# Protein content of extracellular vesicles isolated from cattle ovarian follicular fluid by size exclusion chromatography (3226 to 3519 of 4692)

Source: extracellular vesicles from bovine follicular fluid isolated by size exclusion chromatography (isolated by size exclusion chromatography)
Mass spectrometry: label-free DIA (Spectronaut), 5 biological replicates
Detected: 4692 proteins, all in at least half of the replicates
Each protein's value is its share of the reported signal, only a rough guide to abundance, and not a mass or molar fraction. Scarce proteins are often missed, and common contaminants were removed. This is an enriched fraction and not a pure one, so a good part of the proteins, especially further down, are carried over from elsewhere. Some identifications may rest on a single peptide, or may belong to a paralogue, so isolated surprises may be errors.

3226. TSR1 (TSR1 ribosome maturation factor) [A0A4W2HLG8]	26 ppm
3227. RWDD4 (RWD domain containing 4) [A0A4W2DU56]	26 ppm, detected in 3 of 5
3228. URI1 (URI1 prefoldin like chaperone) [A0A4W2IF18]	26 ppm
3229. APOB (Apolipoprotein B) [A0A4W2H0F8]	26 ppm
3230. FADD (FAS-associated death domain protein) [A0A4W2GNN7]	26 ppm
3231. NPR1 (Guanylate cyclase) [A0A4W2F9R1]	26 ppm
3232. CSTF2 (Cleavage stimulation factor subunit 2) [A0A4W2G2P5]	26 ppm
3233. MAP2K3 (Mitogen-activated protein kinase kinase 3) [A0A4W2EF84]	26 ppm
3234. MAP3K20 (Mitogen-activated protein kinase kinase kinase 20) [A0A4W2H6L0]	26 ppm
3235. TIMM13 (Mitochondrial import inner membrane translocase subunit) [A0A4W2D6S0]	26 ppm
3236. CFL2 (Cofilin 2) [A0A4W2E9U1]	26 ppm
3237. CNOT11 (CCR4-NOT transcription complex subunit 11) [A0A4W2FQH6]	26 ppm
3238. LOC113895271 (Ankyrin repeat and KH domain-containing protein 1) [A0A4W2DI44]	26 ppm
3239. DNAJA4 (DnaJ heat shock protein family (Hsp40) member A4) [A0A4W2HIL3]	26 ppm
3240. BYSL (Bystin like) [A0A4W2HGG1]	26 ppm
3241. RAB3D (Ras-related protein Rab-3) [A0A4W2F3T4]	26 ppm, detected in 4 of 5
3242. TANC1 (Tetratricopeptide repeat, ankyrin repeat and coiled-coil containing 1) [A0A4W2GGC1]	26 ppm
3243. GNL3L (G protein nucleolar 3 like) [A0A4W2E158]	26 ppm
3244. CDH13 (Cadherin 13) [A0A4W2FC97]	26 ppm
3245. RTF1 (RTF1 homolog, Paf1/RNA polymerase II complex component) [A0A4W2CZ85]	26 ppm
3246. STAG1 (Cohesin subunit SA) [A0A4W2DJ87]	26 ppm
3247. RELN (Reelin) [A0A4W2H0X7]	26 ppm
3248. SMARCD3 (SWI/SNF related, matrix associated, actin dependent regulator of chromatin, subfamily d, member 3) [A0A4W2D9I0]	26 ppm
3249. RBPJ (Recombination signal binding protein for immunoglobulin kappa J region) [A0A4W2DX11]	26 ppm
3250. FUT1 (L-Fucosyltransferase) [A0A4W2E6A9]	26 ppm
3251. UGP2 (UTP--glucose-1-phosphate uridylyltransferase) [A0A4W2FE06]	26 ppm
3252. XAB2 (XPA binding protein 2) [A0A4W2HHV8]	26 ppm
3253. DDX41 (RNA helicase) [A0A4W2D675]	26 ppm
3254. GAB2 (GRB2 associated binding protein 2) [A0A4W2DM99]	26 ppm
3255. PFDN6 (Prefoldin subunit 6) [A0A4W2BY81]	26 ppm
3256. RAB12 (RAB12, member RAS oncogene family) [A0A4W2HMW2]	26 ppm
3257. CRYZ (Crystallin zeta) [A0A4W2F2Q2]	26 ppm
3258. HK2 (hexokinase) [A0A4W2CNC6]	26 ppm
3259. RANGAP1 (Ran GTPase activating protein 1) [A0A4W2IK57]	26 ppm
3260. CCDC47 (PAT complex subunit CCDC47) [A0A4W2CTH2]	26 ppm
3261. COG2 (Conserved oligomeric Golgi complex subunit 2) [A0A4W2IN10]	26 ppm
3262. PGM2L1 (Phosphoglucomutase 2 like 1) [A0A4W2IH23]	26 ppm
3263. PON2 (Paraoxonase) [A0A4W2G329]	26 ppm
3264. MORC3 (MORC family CW-type zinc finger 3) [A0A4W2G7L6]	26 ppm
3265. LOC113882771 (Serpin B8) [A0A4W2BNS0]	26 ppm, detected in 4 of 5
3266. LOC113883210 (Cytochrome b-c1 complex subunit 2, mitochondrial) [A0A4W2C9L0]	26 ppm
3267. CHMP2B (Charged multivesicular body protein 2B) [A0A4W2F1U8]	26 ppm
3268. DMWD (DM1 locus, WD repeat containing) [A0A4W2CKY4]	26 ppm
3269. B3GNT2 (Hexosyltransferase) [A0A4W2HE72]	26 ppm
3270. DAAM1 (Dishevelled associated activator of morphogenesis 1) [A0A4W2FGD1]	26 ppm
3271. SP3 (Sp3 transcription factor) [A0A4W2H514]	26 ppm
3272. SPTLC2 (Serine palmitoyltransferase long chain base subunit 2) [A0A4W2D0V2]	26 ppm
3273. NAA20 (N(alpha)-acetyltransferase 20, NatB catalytic subunit) [A0A4W2FFX3]	26 ppm, detected in 3 of 5
3274. UQCRC1 (Cytochrome b-c1 complex subunit 1, mitochondrial) [A0A4W2I344]	26 ppm
3275. OGFOD3 (2-oxoglutarate and iron dependent oxygenase domain containing 3) [A0A4W2G237]	26 ppm
3276. SCAPER (S-phase cyclin A associated protein in the ER) [A0A4W2FK62]	26 ppm
3277. GOLGB1 (Golgin B1) [A0A4W2FJF6]	26 ppm
3278. YEATS4 (YEATS domain containing 4) [A0A4W2IMX7]	26 ppm, detected in 3 of 5
3279. SUPT6H (Transcription elongation factor spt6) [A0A4W2G1H1]	26 ppm
3280. PRELP (Proline and arginine rich end leucine rich repeat protein) [A0A4W2FTR7]	26 ppm
3281. UBA5 (Ubiquitin-like modifier-activating enzyme 5) [A0A4W2I972]	26 ppm
3282. GRB2 (Growth factor receptor bound protein 2) [A0A4W2CKJ4]	26 ppm
3283. FAM120B (Family with sequence similarity 120B) [A0A4W2FKM3]	26 ppm
3284. RBCK1 (RanBP-type and C3HC4-type zinc finger-containing protein 1) [A0A4W2GUQ1]	26 ppm
3285. TRIP12 (E3 ubiquitin-protein ligase) [A0A4W2G336]	26 ppm
3286. LOC113889701 (Eukaryotic translation initiation factor 1) [A0A4W2IPC8]	26 ppm
3287. VPS26B (VPS26, retromer complex component B) [A0A4W2H094]	25 ppm
3288. EDC3 (Enhancer of mRNA-decapping protein 3) [A0A4W2FEE8]	25 ppm
3289. UBR1 (E3 ubiquitin-protein ligase) [A0A4W2IAG4]	25 ppm
3290. VPS37D (VPS37D subunit of ESCRT-I) [A0A4W2BPJ2]	25 ppm
3291. XPC (XPC complex subunit, DNA damage recognition and repair factor) [A0A4W2IPP8]	25 ppm
3292. INTS5 (Integrator complex subunit 5) [A0A4W2FIC0]	25 ppm
3293. ATP8A1 (Phospholipid-transporting ATPase) [A0A4W2DFD0]	25 ppm
3294. FERMT3 (Fermitin family member 3) [A0A4W2FSW5]	25 ppm
3295. LOC113889539 (Calcium-binding mitochondrial carrier protein SCaMC-1) [A0A4W2D6C8]	25 ppm, detected in 4 of 5
3296. CLASP1 (Cytoplasmic linker associated protein 1) [A0A4W2FMC7]	25 ppm
3297. ASH2L (ASH2 like, histone lysine methyltransferase complex subunit) [A0A4W2BY38]	25 ppm
3298. NOTCH2 (Notch receptor 2) [A0A4W2GKP4]	25 ppm
3299. GIGYF2 (GRB10 interacting GYF protein 2) [A0A4W2DEM0]	25 ppm
3300. MAN2A2 (Alpha-mannosidase) [A0A4W2GAY6]	25 ppm
3301. ZNF638 (Zinc finger protein 638) [A0A4W2FB66]	25 ppm
3302. UBFD1 (Ubiquitin family domain containing 1) [A0A4W2BRX5]	25 ppm
3303. TBC1D10B (TBC1 domain family member 10B) [A0A4W2GVJ7]	25 ppm
3304. AKAP12 (A-kinase anchoring protein 12) [A0A4W2HZR7]	25 ppm
3305. YTHDC2 (RNA helicase) [A0A4W2I320]	25 ppm
3306. PSMG1 (Proteasome assembly chaperone 1) [A0A4W2I652]	25 ppm
3307. MGRN1 (E3 ubiquitin-protein ligase) [A0A4W2BK22]	25 ppm
3308. TIMP3 (TIMP metallopeptidase inhibitor 3) [A0A4W2GSG7]	25 ppm
3309. CBX1 (Chromobox 1) [A0A4W2F6Q7]	25 ppm
3310. PHF5A (PHD finger protein 5A) [A0A4W2H964]	25 ppm
3311. NCBP1 (Nuclear cap binding protein subunit 1) [A0A4W2EH70]	25 ppm
3312. SBF2 (SET binding factor 2) [A0A4W2G1E0]	25 ppm, detected in 4 of 5
3313. DDRGK1 (DDRGK domain-containing protein 1) [A0A4W2G0K2]	25 ppm
3314. PSMD10 (Proteasome 26S subunit, non-ATPase 10) [A0A4W2GAL3]	25 ppm
3315. LOC113901539 (Retinol dehydrogenase 14) [A0A4W2CVH4]	25 ppm
3316. NUDT2 (Bis(5'-nucleosyl)-tetraphosphatase [asymmetrical]) [A0A4W2I8L3]	25 ppm
3317. TBK1 (TANK binding kinase 1) [A0A4W2CVJ0]	25 ppm
3318. PLA2G3 (Phospholipase A2 group III) [A0A4W2FAZ6]	25 ppm
3319. SLC7A5 (Solute carrier family 7 member 5) [A0A4W2HK65]	25 ppm
3320. MKRN2 (RING-type E3 ubiquitin transferase) [A0A4W2H0D8]	25 ppm
3321. DPP3 (Dipeptidyl peptidase 3) [A0A4W2HY52]	25 ppm
3322. N4BP2 (NEDD4 binding protein 2) [A0A4W2FRF2]	25 ppm
3323. TERF2 (Telomeric repeat binding factor 2) [A0A4W2IIR0]	25 ppm
3324. NIPBL (Nipped-B protein) [A0A4W2CC50]	25 ppm
3325. KDM2A (Lysine demethylase 2A) [A0A4W2GHR1]	25 ppm
3326. STAT3 (Signal transducer and activator of transcription) [A0A4W2E9W2]	25 ppm
3327. ZCCHC3 (Zinc finger CCHC-type containing 3) [A0A4W2DDI0]	25 ppm
3328. ATP2C1 (Calcium-transporting ATPase) [A0A4W2DZV9]	25 ppm
3329. TFCP2 (Transcription factor CP2) [A0A4W2CYG0]	25 ppm, detected in 4 of 5
3330. NAT10 (RNA cytidine acetyltransferase) [A0A4W2HRK6]	25 ppm
3331. TNPO3 (Transportin 3) [A0A4W2CY55]	25 ppm
3332. PRMT9 (Protein arginine methyltransferase 9) [A0A4W2F8Z6]	25 ppm
3333. KATNA1 (Katanin p60 ATPase-containing subunit A1) [A0A4W2GJV5]	25 ppm
3334. PIH1D1 (PIH1 domain containing 1) [A0A4W2H1D9]	25 ppm
3335. TMED1 (Transmembrane p24 trafficking protein 1) [A0A4W2IKI0]	25 ppm
3336. PTK2 (non-specific protein-tyrosine kinase) [A0A4W2CLW0]	25 ppm
3337. ETNK2 (Ethanolamine kinase 2) [A0A4W2FS10]	25 ppm
3338. TNKS1BP1 (Tankyrase 1 binding protein 1) [A0A4W2I907]	25 ppm
3339. STAT6 (Signal transducer and activator of transcription) [A0A4W2D8P3]	25 ppm
3340. UAP1L1 (UDP-N-acetylglucosamine pyrophosphorylase 1 like 1) [A0A4W2H1M8]	25 ppm
3341. YIPF5 (Yip1 domain family member 5) [A0A4W2G4U4]	25 ppm
3342. CENPA (Histone H3-like centromeric protein A) [A0A4W2BVF0]	25 ppm, detected in 3 of 5
3343. TSSC4 (U5 small nuclear ribonucleoprotein TSSC4) [A0A4W2GT26]	25 ppm
3344. TGFB1I1 (Transforming growth factor beta-1-induced transcript 1 protein) [A0A4W2BQR5]	25 ppm
3345. GABPA (GA binding protein transcription factor subunit alpha) [A0A4W2F084]	25 ppm
3346. PTPN9 (Protein tyrosine phosphatase non-receptor type 9) [A0A4W2FJE8]	25 ppm
3347. PRKAA1 (Acetyl-CoA carboxylase kinase) [A0A4W2FCL1]	25 ppm
3348. RNF185 (E3 ubiquitin-protein ligase RNF) [A0A4W2FB17]	25 ppm, detected in 4 of 5
3349. EBP (EBP cholestenol delta-isomerase) [A0A4W2BU67]	25 ppm
3350. COMMD8 (COMM domain containing 8) [A0A4W2DA22]	25 ppm, detected in 4 of 5
3351. TBC1D10A (TBC1 domain family member 10A) [A0A4W2E325]	25 ppm
3352. PLCL2 (Phosphoinositide phospholipase C) [A0A4W2HQF4]	24 ppm
3353. ALG1 (ALG1 chitobiosyldiphosphodolichol beta-mannosyltransferase) [A0A4W2FJ81]	24 ppm
3354. RMI2 (RecQ mediated genome instability 2) [A0A4W2HPR3]	24 ppm
3355. SRP14 (Signal recognition particle 14 kDa protein) [A0A4W2DFA0]	24 ppm
3356. EED (Embryonic ectoderm development) [A0A4W2C444]	24 ppm
3357. THOC7 (THO complex subunit 7 homolog) [A0A4W2BPM0]	24 ppm
3358. PARVA (Parvin alpha) [A0A4W2CPZ3]	24 ppm
3359. TRIOBP (TRIO and F-actin binding protein) [A0A4W2IEL0]	24 ppm
3360. RFX1 (Regulatory factor X1) [A0A4W2GG75]	24 ppm, detected in 4 of 5
3361. NBR1 (NBR1 autophagy cargo receptor) [A0A4W2H2K1]	24 ppm
3362. UBE4B (Ubiquitin conjugation factor E4) [A0A4W2D847]	24 ppm
3363. TBPL1 (TATA box-binding protein-like 1) [A0A4W2H8Y0]	24 ppm
3364. WRNIP1 (WRN helicase interacting protein 1) [A0A4W2I839]	24 ppm
3365. SIK3 (non-specific serine/threonine protein kinase) [A0A4W2BV47]	24 ppm
3366. P2RX4 (P2X purinoceptor) [A0A4W2I929]	24 ppm
3367. EXOC6 (Exocyst complex component) [A0A4W2C6U5]	24 ppm
3368. SPARC (SPARC) [A0A4W2GKU6]	24 ppm
3369. NAGLU (N-acetyl-alpha-glucosaminidase) [A0A4W2CDX3]	24 ppm
3370. C12orf57 (Protein C10) [A0A4W2I3V8]	24 ppm
3371. FAM219B (Family with sequence similarity 219 member B) [A0A4W2CFI3]	24 ppm
3372. LSM8 (U6 snRNA-associated Sm-like protein LSm8) [A0A4W2CVL8]	24 ppm, detected in 4 of 5
3373. ARL6 (ADP-ribosylation factor-like protein 6) [A0A4W2F3H1]	24 ppm
3374. ASCC2 (Activating signal cointegrator 1 complex subunit 2) [A0A4W2E357]	24 ppm
3375. SIDT2 (SID1 transmembrane family member 2) [A0A4W2GRN4]	24 ppm
3376. SAP130 (Sin3A associated protein 130) [A0A4W2DHT0]	24 ppm, detected in 4 of 5
3377. TBC1D8 (TBC1 domain family member 8) [A0A4W2D027]	24 ppm
3378. RPAP1 (RNA polymerase II associated protein 1) [A0A4W2H6T5]	24 ppm
3379. PIK3R4 (non-specific serine/threonine protein kinase) [A0A4W2G0P9]	24 ppm
3380. LRRC14 (Leucine rich repeat containing 14) [A0A4W2DV50]	24 ppm
3381. HSPD1 (60 kDa heat shock protein, mitochondrial) [A0A4W2HEM6]	24 ppm
3382. TMEM259 (Transmembrane protein 259) [A0A4W2H691]	24 ppm
3383. SPARCL1 (SPARC like 1) [A0A4W2D4U8]	24 ppm
3384. SUCLA2 (Succinate--CoA ligase) [A0A4W2BST6]	24 ppm
3385. RSU1 (Ras suppressor protein 1) [A0A4W2GW55]	24 ppm
3386. EML3 (EMAP like 3) [A0A4W2FJW1]	24 ppm
3387. CLASP2 (Cytoplasmic linker associated protein 2) [A0A4W2G8D7]	24 ppm
3388. UTP18 (UTP18 small subunit processome component) [A0A4W2FKQ7]	24 ppm
3389. SEPTIN4 (Septin) [A0A4W2BSU6]	24 ppm
3390. RBM26 (RNA binding motif protein 26) [A0A4W2H5L1]	24 ppm
3391. CHD3 (DNA helicase) [A0A4W2GF20]	24 ppm
3392. KTN1 (Kinectin 1) [A0A4W2FIG7]	24 ppm
3393. DPP6 (Dipeptidyl peptidase like 6) [A0A4W2FZH5]	24 ppm, detected in 4 of 5
3394. CHKB (Choline kinase beta) [A0A4W2FG90]	24 ppm
3395. EXOSC7 (Exosome component 7) [A0A4W2ICS4]	24 ppm, detected in 4 of 5
3396. ABI3BP (ABI family member 3 binding protein) [A0A4W2G7H7]	24 ppm
3397. MAP2K6 (Mitogen-activated protein kinase kinase 6) [A0A4W2E5A9]	24 ppm
3398. CACNA2D1 (Calcium voltage-gated channel auxiliary subunit alpha2delta 1) [A0A4W2DLW7]	24 ppm
3399. SLC25A6 (ADP/ATP translocase) [A0A4W2HKB1]	24 ppm
3400. DHRS7B (Dehydrogenase/reductase 7B) [A0A4W2C430]	24 ppm
3401. TTC5 (Tetratricopeptide repeat domain 5) [A0A4W2GEV9]	24 ppm
3402. TSC22D1 (TSC22 domain family member 1) [A0A4W2GMI6]	24 ppm
3403. TNIK (TRAF2 and NCK interacting kinase) [A0A4W2FZW3]	24 ppm
3404. POGZ (Pogo transposable element derived with ZNF domain) [A0A4W2DCP3]	24 ppm
3405. POLD1 (DNA polymerase) [A0A4W2HKK2]	24 ppm
3406. ACSS3 (propionate--CoA ligase) [A0A4W2FC83]	24 ppm
3407. INTS1 (Integrator complex subunit 1) [A0A4W2G8X6]	24 ppm
3408. UFM1 (Ubiquitin-fold modifier 1) [A0A4W2BQP1]	24 ppm
3409. STAT2 (Signal transducer and activator of transcription) [A0A4W2FYB4]	24 ppm
3410. MYD88 (Myeloid differentiation primary response protein MyD88) [A0A4W2I8U8]	24 ppm
3411. DSTYK (Dual serine/threonine and tyrosine protein kinase) [A0A4W2EEH7]	24 ppm
3412. TTF2 (Transcription termination factor 2) [A0A4W2I4D5]	24 ppm
3413. NXF1 (Nuclear RNA export factor 1) [A0A4W2C8I0]	24 ppm
3414. GTF3C3 (General transcription factor IIIC subunit 3) [A0A4W2DIP6]	24 ppm
3415. ADAMTS3 (ADAM metallopeptidase with thrombospondin type 1 motif 3) [A0A4W2H0L2]	24 ppm
3416. ZNF330 (Zinc finger protein 330) [A0A4W2BYL9]	24 ppm
3417. FMNL1 (Formin like 1) [A0A4W2GUK8]	24 ppm, detected in 4 of 5
3418. SMG1 (non-specific serine/threonine protein kinase) [A0A4W2G1W5]	24 ppm
3419. PAPOLA (Poly(A) polymerase) [A0A4W2E564]	24 ppm
3420. FNDC3B (Fibronectin type III domain containing 3B) [A0A4W2G1A6]	24 ppm
3421. WNK2 (non-specific serine/threonine protein kinase) [A0A4W2FZV7]	24 ppm
3422. DCP1B (5'-(N(7)-methylguanosine 5'-triphospho)-[mRNA] hydrolase) [A0A4W2IEH0]	24 ppm
3423. SNX3 (Sorting nexin-3) [A0A4W2F833]	24 ppm
3424. POGLUT1 (Protein O-glucosyltransferase 1) [A0A4W2FPN2]	24 ppm
3425. WDR73 (Neuromedin B) [A0A4W2HUF6]	24 ppm, detected in 4 of 5
3426. GSK3A ([tau protein] kinase) [A0A4W2E4Z4]	23 ppm
3427. DHX8 (RNA helicase) [A0A4W2GZ89]	23 ppm
3428. CISD1 (CDGSH iron sulfur domain 1) [A0A4W2C5D2]	23 ppm
3429. SLC20A2 (Phosphate transporter) [A0A4W2H8U0]	23 ppm
3430. CHTOP (Chromatin target of PRMT1) [A0A4W2DGW9]	23 ppm
3431. RPRD1A (Regulation of nuclear pre-mRNA domain-containing protein) [A0A4W2C6Q3]	23 ppm, detected in 4 of 5
3432. MLLT1 (MLLT1 super elongation complex subunit) [A0A4W2FNV5]	23 ppm, detected in 3 of 5
3433. PACC1 (Proton-activated chloride channel) [A0A4W2GRY9]	23 ppm
3434. AR (Androgen receptor) [A0A4W2F7X5]	23 ppm
3435. POLR3E (RNA polymerase III subunit E) [A0A4W2DUS3]	23 ppm
3436. SLC20A1 (Phosphate transporter) [A0A4W2FV18]	23 ppm
3437. LOC113906688 (Cyclin-dependent kinase 11B) [A0A4W2EGJ6]	23 ppm
3438. GPHN (Gephyrin) [A0A4W2ET69]	23 ppm
3439. A0A4W2GJB2 (RRM domain-containing protein)	23 ppm
3440. CERT1 (Ceramide transfer protein) [A0A4W2DBD4]	23 ppm
3441. OLFML2A (Olfactomedin like 2A) [A0A4W2G7H1]	23 ppm
3442. ACSS2 (propionate--CoA ligase) [A0A4W2H4B5]	23 ppm
3443. SRGAP2 (SLIT-ROBO Rho GTPase activating protein 2) [A0A4W2E5H9]	23 ppm
3444. LOC113883425 (Uncharacterized LOC113883425) [A0A4W2IHP8]	23 ppm
3445. CORO1B (Coronin) [A0A4W2GFD9]	23 ppm
3446. BABAM2 (BRISC and BRCA1-A complex member 2) [A0A4W2F672]	23 ppm
3447. PHKG2 (phosphorylase kinase) [A0A4W2BP05]	23 ppm
3448. FBLN2 (Fibulin 2) [A0A4W2H3Q1]	23 ppm
3449. NECTIN1 (Nectin cell adhesion molecule 1) [A0A4W2IHN1]	23 ppm
3450. CBWD1 (COBW domain containing 1) [A0A4W2G2W1]	23 ppm, detected in 3 of 5
3451. KLC2 (Kinesin light chain) [A0A4W2DQ69]	23 ppm
3452. PPP2R5A (Serine/threonine-protein phosphatase 2A 56 kDa regulatory subunit) [A0A4W2E407]	23 ppm
3453. YTHDC1 (YTH domain-containing family protein) [A0A4W2EWG3]	23 ppm, detected in 4 of 5
3454. NVL (Nuclear VCP like) [A0A4W2IL54]	23 ppm
3455. MCFD2 (Multiple coagulation factor deficiency 2) [A0A4W2CKB3]	23 ppm
3456. DNAJC8 (DnaJ heat shock protein family (Hsp40) member C8) [A0A4W2FFL5]	23 ppm
3457. KDELR2 (ER lumen protein-retaining receptor) [A0A4W2CQV3]	23 ppm
3458. APPL1 (Adaptor protein, phosphotyrosine interacting with PH domain and leucine zipper 1) [A0A4W2F7B8]	23 ppm
3459. PRRC2C (Proline rich coiled-coil 2C) [A0A4W2GK67]	23 ppm
3460. TAF8 (Transcription initiation factor TFIID subunit 8) [A0A4W2C4C6]	23 ppm, detected in 4 of 5
3461. LIX1L (RNA-binding protein 8A) [A0A4W2IFG3]	23 ppm
3462. IFT140 (Intraflagellar transport 140) [A0A4W2H7N4]	23 ppm
3463. KEAP1 (Kelch-like ECH-associated protein 1) [A0A4W2H006]	23 ppm
3464. STK16 (Serine/threonine kinase 16) [A0A4W2E9Y4]	23 ppm
3465. U2SURP (U2 snRNP associated SURP domain containing) [A0A4W2F8Z3]	23 ppm
3466. ZFYVE1 (Zinc finger FYVE-type containing 1) [A0A4W2H2C7]	23 ppm
3467. USP46 (Ubiquitin specific peptidase 46) [A0A4W2FER3]	23 ppm
3468. THUMPD3 (THUMP domain containing 3) [A0A4W2IKM0]	23 ppm
3469. EEF1A2 (Elongation factor 1-alpha) [A0A4W2EGU5]	23 ppm
3470. GRK2 (G protein-coupled receptor kinase) [A0A4W2HYB7]	23 ppm
3471. PPM1F (Protein phosphatase, Mg2+/Mn2+ dependent 1F) [A0A4W2HPF8]	23 ppm
3472. DPAGT1 (UDP-N-acetylglucosamine--dolichyl-phosphate N-acetylglucosaminephosphotransferase) [A0A4W2BW98]	23 ppm
3473. LOXL4 (Lysyl oxidase homolog) [A0A4W2FFU8]	23 ppm
3474. GOLGA2 (Golgin A2) [A0A4W2FXA2]	23 ppm
3475. PIP5K1A (Phosphatidylinositol-4-phosphate 5-kinase type 1 alpha) [A0A4W2D7T9]	23 ppm, detected in 4 of 5
3476. HOMER3 (Homer scaffold protein 3) [A0A4W2EX42]	23 ppm
3477. GTPBP4 (GTP binding protein 4) [A0A4W2HQW0]	23 ppm
3478. COPS7A (COP9 signalosome subunit 7A) [A0A4W2GBE6]	23 ppm
3479. MRTFB (Myocardin related transcription factor B) [A0A4W2FRW2]	23 ppm
3480. VPS53 (Vacuolar protein sorting-associated protein 53 homolog) [A0A4W2HTG8]	23 ppm
3481. UFD1 (Ubiquitin recognition factor in ER associated degradation 1) [A0A4W2E965]	23 ppm
3482. ALDH1A2 (Aldehyde dehydrogenase 1 family member A2) [A0A4W2GEG4]	23 ppm
3483. STK38L (Serine/threonine kinase 38 like) [A0A4W2F011]	23 ppm
3484. USP8 (Ubiquitin specific peptidase 8) [A0A4W2G0N9]	23 ppm, detected in 4 of 5
3485. FERMT1 (Fermitin family member 1) [A0A4W2CPC9]	23 ppm, detected in 3 of 5
3486. LEO1 (RNA polymerase-associated protein LEO1) [A0A4W2EB68]	23 ppm
3487. NUDT21 (Cleavage and polyadenylation specificity factor subunit 5) [A0A4W2FZ18]	23 ppm
3488. DEGS1 (sphingolipid 4-desaturase) [A0A4W2IL04]	23 ppm, detected in 4 of 5
3489. MAOA (Amine oxidase) [A0A4W2G1Z5]	23 ppm
3490. A0A4W2HR94 (TATA-box binding protein)	23 ppm
3491. DLAT (Acetyltransferase component of pyruvate dehydrogenase complex) [A0A4W2GGL3]	23 ppm
3492. NMD3 (60S ribosomal export protein NMD3) [A0A4W2DDT1]	23 ppm
3493. BBOX1 (gamma-butyrobetaine dioxygenase) [A0A4W2FNG7]	23 ppm, detected in 4 of 5
3494. ICOSLG (Inducible T cell costimulator ligand) [A0A4W2GCB0]	23 ppm, detected in 4 of 5
3495. KRIT1 (KRIT1 ankyrin repeat containing) [A0A4W2DCY1]	23 ppm
3496. BUD31 (Protein BUD31 homolog) [A0A4W2BKC8]	23 ppm
3497. NDRG4 (NDRG family member 4) [A0A4W2G8M9]	22 ppm
3498. WASL (WASP like actin nucleation promoting factor) [A0A4W2CWH7]	22 ppm
3499. FAM49B (Family with sequence similarity 49 member B) [A0A4W2E3Q2]	22 ppm
3500. DNAAF5 (Dynein axonemal assembly factor 5) [A0A4W2GCG7]	22 ppm
3501. SLC4A4 (Anion exchange protein) [A0A4W2D967]	22 ppm
3502. UBE2O (Ubiquitin conjugating enzyme E2 O) [A0A4W2F941]	22 ppm
3503. RICTOR (RPTOR independent companion of MTOR complex 2) [A0A4W2CVM4]	22 ppm
3504. DRAP1 (DR1 associated protein 1) [A0A4W2G2M2]	22 ppm, detected in 4 of 5
3505. NOB1 (RNA-binding protein NOB1) [A0A4W2GZD2]	22 ppm, detected in 4 of 5
3506. COMMD10 (COMM domain containing 10) [A0A4W2D9W6]	22 ppm, detected in 3 of 5
3507. BRAT1 (BRCA1 associated ATM activator 1) [A0A4W2GBT9]	22 ppm
3508. WDR33 (WD repeat domain 33) [A0A4W2DHV7]	22 ppm
3509. TRRAP (Transformation/transcription domain associated protein) [A0A4W2BK48]	22 ppm
3510. PTPRM (protein-tyrosine-phosphatase) [A0A4W2BSA2]	22 ppm
3511. LOC113886196 (Density-regulated protein) [A0A4W2HMZ0]	22 ppm
3512. LZTR1 (Leucine zipper like transcription regulator 1) [A0A4W2G500]	22 ppm
3513. AMPD2 (AMP deaminase) [A0A4W2FUR7]	22 ppm
3514. BMPR2 (receptor protein serine/threonine kinase) [A0A4W2EK72]	22 ppm
3515. SLC38A5 (Solute carrier family 38 member 5) [A0A4W2FBA9]	22 ppm, detected in 4 of 5
3516. DNAJC9 (DnaJ heat shock protein family (Hsp40) member C9) [A0A4W2CDC9]	22 ppm, detected in 3 of 5
3517. YIPF1 (Protein YIPF) [A0A4W2G1I1]	22 ppm
3518. RRP12 (Ribosomal RNA processing 12 homolog) [A0A4W2H5G6]	22 ppm
3519. YAP1 (Yes associated protein 1) [A0A4W2BYQ1]	22 ppm